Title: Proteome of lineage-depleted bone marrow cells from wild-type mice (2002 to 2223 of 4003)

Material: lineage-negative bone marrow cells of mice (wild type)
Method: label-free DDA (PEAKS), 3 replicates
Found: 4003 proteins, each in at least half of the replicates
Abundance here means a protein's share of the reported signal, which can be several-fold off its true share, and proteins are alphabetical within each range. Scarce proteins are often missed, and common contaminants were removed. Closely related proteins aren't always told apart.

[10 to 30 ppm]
Abcb7
Acbd3
Acot2
Acox3
Acss2
Afg3l2
Agfg1
Alg5
Anxa7
Apool
Arap1
Arhgap9
Asl
Atad1
Atp6v1c1
B4galt1
Bag1
Bcl2l13
Bin1
Brd2
Btaf1
Btf3l4
Card9
Carm1
Cbr4
Ccdc12
Ccdc25
Ccm2
Cdca8
Cdkn2aip
Cds2
Celf1
Cept1
Chaf1a
Chil4
Chtop
Cirbp
Clca3a1
Clec12a
Clec1b
Clu
Cnot3
Cox6b1
Cryzl1
Cstb
Ctnnbl1
Ctr9
Cttn
Cwc27
Cwf19l1
Cyb5b
Cyfip2
Cyp4f3
Ddrgk1
Ddx56
Def6
Dhx16
Dhx36
Dhx8
Dnajb6
Dnajc11
Dnajc3
Dnajc5
Dnajc7
Dpm1
Dpp4
Dus3l
Ech1
Eci2
Efhd2
Eif1
Eif2b4
Eif2b5
Elf1
Endod1
Entpd1
Erbin
Ercc6l
Evl
Exosc4
Faf1
Fech
Fgr
Fkbp11
Fli1
Fmr1
Gaa
Gabarapl2
Glul
Gm45837
Gmfg
Gmppa
Gne
Gnl2
Gp1bb
Gtf2e1
H2-Aa
H2-Ab1
Hmox2
Hsd17b8
Hspa13
Ifi211
Ifi35
Igbp1
Igsf6
Ilvbl
Impa2
Ipo7
Irf3
Kif15
Kras
Kyat3
Lamtor5
Lypla2
Map2k2
Map4k1
Mapkapk3
Mapre2
Marcksl1
Mboat7
Mccc1
Mgat1
Mob1a
Morc3
Mpig6b
Mrc1
Msi2
Msto1
Mtnd5
Naa40
Ndc1
Ndufs3
Ndufv2
Nek9
Nhlrc2
Nipbl
Nit2
Nsd2
Nt5dc1
Nufip2
Nup107
Nup35
Nup43
Nvl
Osgep
Pafah1b2
Palm
Pfkm
Pgp
Phf5a
Pi4ka
Pnpt1
Ppa2
Ppm1a
Ppp2r5d
Ppp6c
Pqbp1
Prim1
Psmd5
Pts
Pttg1ip
Pus1
Pus7
Pycard
Pycr3
Rab35
Rab8a
Ranbp10
Rcor1
Rgs12
Rgs14
Rin3
Ripk1
Rock2
Rp2
Rps6ka5
Rragc
RtcA
Samsn1
Sbds
Scly
Sec24b
Selenof
Serf2
Serpinh1
Setd1a
Shprh
Slc7a5
Snrpg
Snx18
Sorl1
Srgn
Srp19
Ssbp1
Tbc1d1
Tbl3
Tent4b
Tes
Tex10
Tfam
Tfip11
Thoc3
Thoc6
Thumpd3
Tma16
Tmem260
Tns3
Trnt1
Tut7
Txndc17
Txnrd2
Ube2k
Ube2o
Ubxn4
Ufm1
Unc93b1
Usp19
Vps26b
Vps35l
Yme1l1
Ythdf2
Zc3h14